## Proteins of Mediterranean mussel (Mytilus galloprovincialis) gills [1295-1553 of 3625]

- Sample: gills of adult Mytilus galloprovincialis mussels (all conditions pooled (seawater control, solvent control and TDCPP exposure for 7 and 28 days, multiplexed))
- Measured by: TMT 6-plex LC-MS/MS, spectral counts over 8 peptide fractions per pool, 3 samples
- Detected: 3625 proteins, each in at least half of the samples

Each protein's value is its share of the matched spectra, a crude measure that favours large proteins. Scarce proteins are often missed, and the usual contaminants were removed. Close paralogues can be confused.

- MGAL_10B069529 (Uncharacterized protein) [A0A8B6HE35]	0.021%
- MGAL_10B039378 (Sulfotransferase domain-containing protein) [A0A8B6GB56]	0.021%
- MGAL_10B024861 (Band 7 domain-containing protein) [A0A8B6C4D5]	0.021%
- MGAL_10B015569 (Uncharacterized protein) [A0A8B6ES39]	0.021%
- MGAL_10B000692 (Uncharacterized protein) [A0A8B6E882]	0.021%
- MGAL_10B041568 (Engulfment and cell motility protein 1) [A0A8B6HTE6]	0.021%
- MGAL_10B060990 (leucine--tRNA ligase) [A0A8B6HAP3]	0.021%
- MGAL_10B090758 (Apextrin C-terminal domain-containing protein) [A0A8B6ER85]	0.02%
- MGAL_10B019566 (18 kDa Sin3-associated polypeptide) [A0A8B6EMH5]	0.02%
- AM593_04064 (protein-glutamine gamma-glutamyltransferase) [A0A3L5TTZ8]	0.02%
- MGAL_10B030456 (Succinate-semialdehyde dehydrogenase) [A0A8B6FPV6]	0.02%
- MGAL_10B063474 (Uncharacterized protein) [A0A8B6DMY0]	0.02%
- MGAL_10B017145 (alpha-L-fucosidase) [A0A8B6GG04]	0.02%
- MGAL_10B020793 (C2 domain-containing protein) [A0A8B6DMF0]	0.02%
- MGAL_10B043233 (Casein kinase I isoform alpha) [A0A8B6HH78]	0.02%
- MGAL_10B087308 (Dynein axonemal heavy chain) [A0A8B6GAC4]	0.02%
- AM593_07439 (Prefoldin 6 subunit) [A0A3R5Q1M5]	0.02%
- mync_MYTGA (Myticin C) [A7DWV3]	0.02%
- MGAL_10B053889 (CXXC motif containing zinc binding protein) [A0A8B6GJV2]	0.02%
- MGAL_10B009954 (Speriolin C-terminal domain-containing protein) [A0A8B6BFZ5]	0.02%
- MGAL_10B092394B (KOW domain-containing protein) [A0A8B6C7M5]	0.02%
- MGAL_10B077121 (Thioredoxin domain-containing protein 12) [A0A8B6BXD2]	0.02%
- J7IEQ6 (Glutathione S-transferase sigma 2)	0.02%
- MGAL_10B037976 (PUA domain protein) [A0A8B6BM23]	0.02%
- MGAL_10B086064 (DUF19 domain-containing protein) [A0A8B6DBC4]	0.02%
- MGAL_10B055727 (Uncharacterized protein) [A0A8B6DMB9]	0.02%
- MGAL_10B076470 (Mitochondria-eating protein C-terminal domain-containing protein) [A0A8B6D420]	0.02%
- MGAL_10B004490 (Actin related protein 2/3 complex, subunit 3) [A0A8B6CW29]	0.02%
- MGAL_10B037925 (2-oxoisovalerate dehydrogenase subunit alpha) [A0A8B6FVV4]	0.02%
- MGAL_10B015990 (Uncharacterized protein) [A0A8B6BZF5]	0.02%
- MGAL_10B057061 (Profilin) [A0A8B6CHE6]	0.02%
- MGAL_10B042320 (SH2 domain-containing protein) [A0A8B6F025]	0.02%
- MGAL_10B049419 (acetyl-CoA C-acyltransferase) [A0A8B6C1E9]	0.02%
- MGAL_10B073319 (Disease resistance R13L4/SHOC-2-like LRR domain-containing protein) [A0A8B6FMJ2]	0.02%
- MGAL_10B061145 (Hexosyltransferase) [A0A8B6H139]	0.02%
- MGAL_10B045120 (Acyl-CoA dehydrogenase family member 10) [A0A8B6H501]	0.02%
- MGAL_10B094344 (Histone deacetylase) [A0A8B6CG13]	0.02%
- MGAL_10B019106 (Centriolin) [A0A8B6DEI8]	0.02%
- MGAL_10B021726 (EF-hand domain-containing protein) [A0A8B6FAA7]	0.02%
- MGAL_10B066050 (Cystathionine beta-synthase) [A0A8B6FZ20]	0.02%
- MGAL_10B015334 (Protein farnesyltransferase/geranylgeranyltransferase type-1 subunit alpha) [A0A8B6D1H1]	0.02%
- MGAL_10B064854 (Uncharacterized protein) [A0A8B6CSW2]	0.02%
- MGAL_10B079906 (Adenosine deaminase) [A0A8B6FHJ8]	0.02%
- MGAL_10B082079 (Ubiquinol-cytochrome c reductase iron-sulfur subunit) [A0A8B6CGQ6]	0.02%
- MGAL_10B052296 (Translation initiation factor 4B) [A0A8B6EXI2]	0.02%
- MGAL_10B091914 (Thioredoxin domain-containing protein 17) [A0A8B6C797]	0.02%
- MGAL_10B036253 (LEM domain-containing protein) [A0A8B6C2F3]	0.02%
- MGAL_10B005941 (Putative transcription factor) [A0A8B6G567]	0.02%
- HIST3H3 (Histone H3.3) [A0A096ZTS8]	0.02%
- MGAL_10B090182 (Large ribosomal subunit protein eL22) [A0A8B6F9E7]	0.02%
- MGAL_10B030904 (Annexin) [A0A8B6CGX2]	0.02%
- MGAL_10B025693 (Intraflagellar transport protein 88 homolog) [A0A8B6FP75]	0.02%
- MGAL_10B058419 (EF-hand domain-containing protein) [A0A8B6FTZ1]	0.02%
- MGAL_10B083196 (Large ribosomal subunit protein bL12m) [A0A8B6DAJ6]	0.019%
- MGAL_10B059456 (Uncharacterized protein) [A0A8B6EXX5]	0.019%
- MGAL_10B062388 (EF-hand domain-containing protein) [A0A8B6FT81]	0.019%
- MGAL_10B079766 (Chitin-binding type-4 domain-containing protein) [A0A8B6HPZ3]	0.019%
- MGAL_10B066324 (Lissencephaly-1 homolog) [A0A8B6GU85]	0.019%
- CAII (Carbonic anhydrase) [A0A0N9FGL8]	0.019%
- MGAL_10B021537 (L-dopachrome isomerase) [A0A8B6DNR8]	0.019%
- MGAL_10B083704 (p24 family protein delta-1) [A0A8B6EG22]	0.019%
- MGAL_10B001280 (Nitric oxide synthase 1) [A0A8B6G6T2]	0.019%
- MGAL_10B032753 (Splicing factor 3A subunit 1) [A0A8B6DE93]	0.019%
- MGAL_10B044939 (PH domain-containing protein) [A0A8B6BYC6]	0.019%
- MGAL_10B086780 (Myosin I) [A0A8B6BF42]	0.019%
- MGAL_10B092503 (Retinoid X receptor alpha) [A0A8B6BRQ6]	0.019%
- MGAL_10B048905 (Rho GTPase-activating protein 5) [A0A8B6EHE7]	0.019%
- MGAL_10B035021 (DNA sliding clamp PCNA) [A0A8B6DWP9]	0.019%
- MGAL_10B045010 (Lectin, mannose-binding 1) [A0A8B6CGY0]	0.019%
- MGAL_10B008306 (EF-hand domain-containing protein) [A0A8B6GEP1]	0.019%
- MGAL_10B011038 (Long-chain-acyl-CoA dehydrogenase) [A0A8B6FHR5]	0.019%
- MGAL_10B019358 (Ig-like domain-containing protein) [A0A8B6F7C7]	0.019%
- MGAL_10B008809 (Copine-8) [A0A8B6FRD8]	0.019%
- MGAL_10B011369 (Heparan sulfate proteoglycan 2 (Perlecan)) [A0A8B6D4G6]	0.019%
- MGAL_10B011281 (Ran-binding protein 3) [A0A8B6GXA0]	0.019%
- MGAL_10B069036 (E3 ubiquitin-protein ligase NRDP1) [A0A8B6DH00]	0.019%
- MGAL_10B087387 (Sulfotransferase domain-containing protein) [A0A8B6FJM3]	0.019%
- MGAL_10B047598 (Calcium/calmodulin-dependent protein kinase I) [A0A8B6FF29]	0.019%
- MGAL_10B090163 (Pumilio RNA-binding family) [A0A8B6G0P4]	0.019%
- MGAL_10B056133 (AP-2 complex subunit mu-1) [A0A8B6FEC1]	0.019%
- MGAL_10B014376 (Uncharacterized protein) [A0A8B6HNV5]	0.019%
- MGAL_10B045421 (valine--tRNA ligase) [A0A8B6H0F3]	0.019%
- MGAL_10B026532 (Dihydrolipoamide acetyltransferase component of pyruvate dehydrogenase complex) [A0A8B6D484]	0.019%
- MGAL_10B004396 (Coiled-coil domain-containing protein 189) [A0A8B6HFV4]	0.019%
- MGAL_10B012551 (Uncharacterized protein) [A0A8B6H523]	0.019%
- MGAL_10B034539 (C1q domain-containing protein) [A0A8B6BSF4]	0.019%
- MGAL_10B025606 (Uncharacterized protein) [A0A8B6HJK9]	0.019%
- MGAL_10B055876 (Cohesin complex subunit SA-1/2) [A0A8B6F8G9]	0.019%
- MGAL_10B027698 (Myosin XV) [A0A8B6FW72]	0.019%
- MGAL_10B022250 (Amine oxidase) [A0A8B6CEB9]	0.019%
- MGAL_10B022200 (Opine dehydrogenase domain-containing protein) [A0A8B6EE00]	0.019%
- MGAL_10B032377 (Cytochrome c domain-containing protein) [A0A8B6FTB7]	0.019%
- MGAL_10B092277B (Uncharacterized protein) [A0A8B6DE94]	0.019%
- MGAL_10B000376 (Intraflagellar transport protein 172) [A0A8B6GRL5]	0.019%
- MGAL_10B075731 (Uncharacterized protein) [A0A8B6HFP0]	0.019%
- MGAL_10B091724 (Cilia- and flagella-associated protein 61 N-terminal domain-containing protein) [A0A8B6H434]	0.019%
- MGAL_10B071806 (Xanthine dehydrogenase/oxidase) [A0A8B6E8Z4]	0.019%
- MGAL_10B050807 (Actin related protein 2/3 complex, subunit 1A/1B) [A0A8B6CYR1]	0.019%
- MGAL_10B077778 (Methyltransferase domain-containing protein) [A0A8B6DHM6]	0.019%
- MGAL_10B024072 (Tyrosine-protein kinase ephrin type A/B receptor-like domain-containing protein) [A0A8B6FCM7]	0.019%
- MGAL_10B066543 (Zinc finger RNA-binding protein) [A0A8B6FFE1]	0.019%
- MGAL_10B092860 (Metastasis-associated protein MTA) [A0A8B6DSR0]	0.019%
- MGAL_10B045147 (Uncharacterized protein) [A0A8B6DHD3]	0.019%
- MGAL_10B016975 (EF-hand domain-containing protein) [A0A8B6EFT4]	0.019%
- MGAL_10B062415 (40S ribosomal protein S15) [A0A8B6H0Q4]	0.019%
- MGAL_10B060697 (Translation initiation factor 3 subunit J) [A0A8B6BXP6]	0.019%
- MGAL_10B047883 (Glutathione S-transferase) [A0A8B6CJJ3]	0.019%
- MGAL_10B020369 (Guanine nucleotide exchange factor VAV) [A0A8B6GFJ4]	0.019%
- MGAL_10B002333 (Cancer susceptibility candidate protein 1) [A0A8B6E1P8]	0.019%
- MGAL_10B059352 (Titin) [A0A8B6G044]	0.019%
- MGAL_10B060266 (Calmodulin) [A0A8B6C2H4]	0.019%
- MGAL_10B076445 (Phospholipid scramblase) [A0A8B6E707]	0.019%
- MGAL_10B075671 (Sperm-associated antigen 1) [A0A8B6DFC3]	0.019%
- MGAL_10B019171 (Transmembrane 9 superfamily member) [A0A8B6BSY8]	0.018%
- MGAL_10B023988 (glycylpeptide N-tetradecanoyltransferase) [A0A8B6H4W7]	0.018%
- MGAL_10B013699 (MACPF domain-containing protein) [A0A8B6FYU4]	0.018%
- MGAL_10B004499 (mannose-1-phosphate guanylyltransferase) [A0A8B6H1F3]	0.018%
- MGAL_10B059745 (Uncharacterized protein) [A0A8B6DMI2]	0.018%
- MGAL_10B033904 (ubiquitinyl hydrolase 1) [A0A8B6DDL3]	0.018%
- MGAL_10B092380A (aldehyde dehydrogenase (NAD(+))) [A0A8B6DRQ8]	0.018%
- MGAL_10B082617 (Ribosome-binding protein 1) [A0A8B6D5B5]	0.018%
- MGAL_10B017470 (Citrate transport protein) [A0A8B6GQ82]	0.018%
- MGAL_10B039699 (EF-hand domain-containing protein) [A0A8B6G7A8]	0.018%
- MGAL_10B003333 (Large ribosomal subunit protein P1) [A0A8B6BTE6]	0.018%
- MGAL_10B092150 (Nuclear autoantigenic sperm protein) [A0A8B6DVF7]	0.018%
- MGAL_10B015864 (Tensin) [A0A8B6H8R7]	0.018%
- MGAL_10B078820 (Protein DJ-1) [A0A8B6HEF8]	0.018%
- MGAL_10B029402 (Lethal(2) giant larvae protein) [A0A8B6C278]	0.018%
- hsc71 (Heat shock cognate 71) [Q3LF65]	0.018%
- MGAL_10B040851 (Calmodulin) [A0A8B6H905]	0.018%
- MGAL_10B018325 (Lysine-specific demethylase 8) [A0A8B6EKY0]	0.018%
- MGAL_10B063610 (Ras-related protein Rab-10) [A0A8B6E2U8]	0.018%
- MGAL_10B088719 (FAD dependent oxidoreductase domain-containing protein) [A0A8B6E619]	0.018%
- MGAL_10B013006 (NADH dehydrogenase [ubiquinone] 1 beta subcomplex subunit 4) [A0A8B6D1E5]	0.018%
- MGAL_10B015520 (Sortilin-related receptor) [A0A8B6DU92]	0.018%
- MGAL_10B008915 (Costars domain-containing protein) [A0A8B6CYP4]	0.018%
- MGAL_10B023766 (Intraflagellar transport protein 172) [A0A8B6CL25]	0.018%
- MGAL_10B014309 (Leucine-rich repeat-containing protein 59) [A0A8B6ELV7]	0.018%
- MGAL_10B013176 (TIR domain-containing protein) [A0A8B6DNE6]	0.018%
- MGAL_10B001781 (Neurabin) [A0A8B6DH68]	0.018%
- MGAL_10B085154 (Uncharacterized protein) [A0A8B6C705]	0.018%
- MGAL_10B047110 (Uncharacterized protein) [A0A8B6GI71]	0.018%
- MGAL_10B000335 (Guanylate kinase) [A0A8B6E4G6]	0.018%
- MGAL_10B069198 (Sulfhydryl light chain) [A0A8B6CHC6]	0.018%
- MGAL_10B060669 (Transglutaminase-like domain-containing protein) [A0A8B6EUR9]	0.018%
- MGAL_10B008156 (Advillin) [A0A8B6BW94]	0.018%
- MGAL_10B013827 (Endoplasmic reticulum-Golgi intermediate compartment protein 1) [A0A8B6EGY2]	0.018%
- MGAL_10B003158 (Alanine--glyoxylate aminotransferase) [A0A8B6DK82]	0.018%
- MGAL_10B031343 (Protein SSUH2 homolog) [A0A8B6BW57]	0.018%
- MGAL_10B066880 (HECT-type E3 ubiquitin transferase) [A0A8B6G1D3]	0.018%
- MGAL_10B089601 (Peptidase S54 rhomboid domain-containing protein) [A0A8B6CKT6]	0.018%
- MGAL_10B017921 (Dynein heavy chain, axonemal) [A0A8B6F8K2]	0.018%
- MGAL_10B072550 (Protein fantom) [A0A8B6C3X4]	0.018%
- MGAL_10B016630 (Uncharacterized protein) [A0A8B6BFP3]	0.018%
- LSM8 (U6 snRNA-associated Sm-like protein LSm8) [A0A8B6DZU9]	0.018%
- MGAL_10B076631 (Protein FAM161A) [A0A8B6CW84]	0.018%
- MGAL_10B012174 (Fibrillin 1) [A0A8B6BVV5]	0.018%
- MGAL_10B089399 (Luciferin 4-monooxygenase) [A0A8B6FHM2]	0.018%
- MGAL_10B090922 (Enolase 4) [A0A8B6H7U9]	0.018%
- MGAL_10B053420 (26S proteasome non-ATPase regulatory subunit 4) [A0A8B6FUD2]	0.017%
- AM593_02859 (cystathionine gamma-lyase) [A0A3L5TR45]	0.017%
- MGAL_10B039668 (Twinfilin) [A0A8B6C4B5]	0.017%
- MGAL_10B034164 (Cytoplasmic dynein 2 heavy chain 1) [A0A8B6GUP3]	0.017%
- MGAL_10B050284 (Galectin) [A0A8B6DBR4]	0.017%
- MGAL_10B017151 (Protein CWC15) [A0A8B6DKK5]	0.017%
- MGAL_10B058065 (Telomerase protein component 1) [A0A8B6GUY8]	0.017%
- MGAL_10B007002 (Uncharacterized protein) [A0A8B6GFL2]	0.017%
- MGAL_10B028902 (Large subunit ribosomal protein L37Ae) [A0A8B6EP29]	0.017%
- MGAL_10B072450 (very-long-chain enoyl-CoA reductase) [A0A8B6GZ97]	0.017%
- AM593_10463 (Death domain-containing protein) [A0A3R5Q5S8]	0.017%
- MGAL_10B070001 (EF-hand domain-containing protein) [A0A8B6H0P3]	0.017%
- MGAL_10B078472 (CFAP61 dimerisation domain-containing protein) [A0A8B6FQD9]	0.017%
- MGAL_10B029633 (RNA-binding protein Luc7-like 2) [A0A8B6HBZ9]	0.017%
- FREP2 (Fibrinogen-related protein 2) [E6ZCD4]	0.017%
- MGAL_10B071309 (Transforming growth factor-beta-induced protein) [A0A8B6C1U1]	0.017%
- MGAL_10B022822 (EF-hand domain-containing protein) [A0A8B6HUJ9]	0.017%
- MGAL_10B084074 (RNA-binding protein 8A) [A0A8B6DT66]	0.017%
- MGAL_10B091228 (EF-hand domain-containing protein) [A0A8B6GRW9]	0.017%
- MGAL_10B021275 (Transglutaminase 1) [A0A8B6FEN0]	0.017%
- MGAL_10B022556 (Uncharacterized protein) [A0A8B6GDC8]	0.017%
- MGAL_10B019667 (Superoxide dismutase) [A0A8B6BVT6]	0.017%
- MGAL_10B039695 (SEC14-like protein 2) [A0A8B6CWH3]	0.017%
- MGAL_10B025082 (Cilia- and flagella-associated protein 299) [A0A8B6FJS1]	0.017%
- MGAL_10B003765 (Hsp90 chaperone protein kinase-targeting subunit) [A0A8B6E8R1]	0.017%
- MGAL_10B026981 (UNC-45/Cro1/She4 central domain-containing protein) [A0A8B6ECI2]	0.017%
- MGAL_10B082329 (Cytochrome b-c1 complex subunit 8) [A0A8B6EZJ9]	0.017%
- MGAL_10B075057 (Cilia- and flagella-associated protein 54) [A0A8B6BSB9]	0.017%
- MGAL_10B020598 (Cilia- and flagella-associated protein 58 central coiled coil domain-containing protein) [A0A8B6DMR2]	0.017%
- MGAL_10B011075 (Prefoldin alpha subunit) [A0A8B6E471]	0.017%
- ATP8 (ATP synthase F0 subunit 8) [A0A6C0T8H3]	0.017%
- MGAL_10B045026 (Enhancer of rudimentary homolog) [A0A8B6H636]	0.017%
- MGAL_10B079707 (S-phase kinase-associated protein 1) [A0A8B6GBX1]	0.017%
- MGAL_10B024948 (Xaa-Pro dipeptidase) [A0A8B6H2R0]	0.017%
- MGAL_10B084488 (Uncharacterized protein) [A0A8B6G2Q0]	0.017%
- MGAL_10B088276 (DUF4773 domain-containing protein) [A0A8B6BMP2]	0.017%
- MGAL_10B034623 (Glycine C-acetyltransferase) [A0A8B6GJF2]	0.017%
- MGAL_10B056344 (Carbonic anhydrase) [A0A8B6EJ38]	0.017%
- A0A140H128 (Protein argonaute-1)	0.017%
- MGAL_10B072194 (DOMON domain-containing protein) [A0A8B6E7W6]	0.017%
- MGAL_10B087172 (Vacuolar protein sorting-associated protein VTA1) [A0A8B6E371]	0.017%
- MGAL_10B058438 (NADH dehydrogenase [ubiquinone] 1 alpha subcomplex subunit 7) [A0A8B6FLR3]	0.017%
- MGAL_10B038501 (Fibrinogen C-terminal domain-containing protein) [A0A8B6G6L1]	0.017%
- MGAL_10B085998 (Caprin-1) [A0A8B6D5B7]	0.017%
- MGAL_10B030732 (Atlastin) [A0A8B6CTY3]	0.017%
- MGAL_10B028315 (Chitin-binding type-4 domain-containing protein) [A0A8B6DL47]	0.017%
- MGAL_10B061752 (phosphatidylinositol-3,4,5-trisphosphate 5-phosphatase) [A0A8B6HDW2]	0.017%
- MGAL_10B055409 (BTB/POZ domain-containing protein 3/6) [A0A8B6BUM8]	0.017%
- MGAL_10B066083 (Leukotriene A(4) hydrolase) [A0A8B6ELP5]	0.017%
- MGAL_10B025294 (Transportin-1) [A0A8B6FZN2]	0.017%
- MGAL_10B003371 (cAMP-regulated phosphoprotein 19) [A0A8B6DBX6]	0.017%
- MGAL_10B078552 (Plasminogen receptor (KT)) [A0A8B6H5B8]	0.017%
- MGAL_10B031123 (Uncharacterized protein) [A0A8B6G7P5]	0.017%
- MGAL_10B023232 (Uncharacterized protein) [A0A8B6H5N1]	0.017%
- MGAL_10B026587 (WD repeat-containing protein 61) [A0A8B6GS64]	0.017%
- MGAL_10B063956 (Guanine nucleotide-binding protein G(i) subunit alpha) [A0A8B6F3L5]	0.017%
- MGAL_10B076384 (Thiaminase-2/PQQC domain-containing protein) [A0A8B6FHG0]	0.017%
- MGAL_10B081579 (MSP domain-containing protein) [A0A8B6GKV7]	0.017%
- MGAL_10B042839 (Hypoxanthine phosphoribosyltransferase) [A0A8B6GN96]	0.017%
- MGAL_10B056198 (Protein LSM14) [A0A8B6BXL3]	0.017%
- MGAL_10B076364 (Tryptophan 2,3-dioxygenase) [A0A8B6BQB2]	0.017%
- MGAL_10B065112 (Uncharacterized protein) [A0A8B6FZZ5]	0.017%
- MGAL_10B032148 (Eukaryotic translation initiation factor 3 subunit H) [A0A8B6CXE3]	0.017%
- MGAL_10B035843 (F-actin-capping protein subunit alpha) [A0A8B6DYJ0]	0.016%
- MGAL_10B024051 (Uncharacterized protein) [A0A8B6H8Q8]	0.016%
- AM593_04477 (Large ribosomal subunit protein uL14) [A0A3R5Q2L8]	0.016%
- MGAL_10B021751 (Importin-7) [A0A8B6CT69]	0.016%
- MGAL_10B040642 (ATPase AAA-type core domain-containing protein) [A0A8B6F3V5]	0.016%
- MGAL_10B042507 (Lysine--tRNA ligase) [A0A8B6BYC8]	0.016%
- MGAL_10B055101 (UMP-CMP kinase) [A0A8B6DMU9]	0.016%
- MGAL_10B046550 (Ubiquitin carboxyl-terminal hydrolase) [A0A8B6DHW2]	0.016%
- MGAL_10B001823 (Intraflagellar transport protein 80) [A0A8B6H8D9]	0.016%
- MGAL_10B087351 (Uncharacterized protein) [A0A8B6F008]	0.016%
- MGAL_10B034120 (PLAT domain-containing protein) [A0A8B6ER29]	0.016%
- MGAL_10B001144 (Tetratricopeptide repeat protein 21B) [A0A8B6C4R0]	0.016%
- MGAL_10B092340A (Cytosol aminopeptidase) [A0A8B6DRY9]	0.016%
- MGAL_10B063215 (Phosphoinositide phospholipase C) [A0A8B6GJX6]	0.016%
- MGAL_10B082932 (Lectin, mannose-binding 2) [A0A8B6ECB0]	0.016%
- MGAL_10B028071 (Small ubiquitin-related modifier) [A0A8B6BTU3]	0.016%
- MGAL_10B016439 (Uncharacterized protein) [A0A8B6GYH3]	0.016%
- MGAL_10B044134 (Protein mago nashi) [A0A8B6DB10]	0.016%
- MGAL_10B007503 (Glutaredoxin 3) [A0A8B6F9G8]	0.016%
- MGAL_10B068260 (Serine/threonine-protein phosphatase 2A regulatory subunit B) [A0A8B6EUJ4]	0.016%
- MGAL_10B087732 (26S proteasome regulatory subunit N8) [A0A8B6G4N0]	0.016%
- MGAL_10B035930 (WSC domain-containing protein) [A0A8B6FL04]	0.016%
- MGAL_10B093480 (Chromodomain-helicase-DNA-binding protein 4) [A0A8B6G4I7]	0.016%
- MGAL_10B077355 (MORN repeat-containing protein 5) [A0A8B6CAQ2]	0.016%
- MGAL_10B067460 (WSC domain-containing protein) [A0A8B6EF31]	0.016%
- MGAL_10B064031 (Vitelline membrane outer layer 1-like protein) [A0A8B6E1P9]	0.016%
- MGAL_10B008622 (Mitochondrial import inner membrane translocase subunit) [A0A8B6FGV3]	0.016%
- MGAL_10B092344 (FYVE-type domain-containing protein) [A0A8B6BXM3]	0.016%
- MGAL_10B060186 (TRIM56) [A0A8B6C408]	0.016%
- MGAL_10B037154 (Ubiquitin-conjugating enzyme E2 R) [A0A8B6ED43]	0.016%
- MGAL_10B070013 (Apextrin C-terminal domain-containing protein) [A0A8B6EE30]	0.016%
- MGAL_10B003056 (Neurocalcin delta) [A0A8B6CWR8]	0.016%
- MGAL_10B074286 (DUF4455 domain-containing protein) [A0A8B6C920]	0.016%
- MGAL_10B047561 (26S proteasome regulatory subunit N5) [A0A8B6H6R5]	0.016%
- MGAL_10B062882 (Sarcoplasmic reticulum histidine-rich calcium-binding protein) [A0A8B6BNY1]	0.016%
- MGAL_10B076105 (Beta-taxilin) [A0A8B6EQC4]	0.016%
- MGAL_10B050106 (Golgi phosphoprotein 3) [A0A8B6F603]	0.016%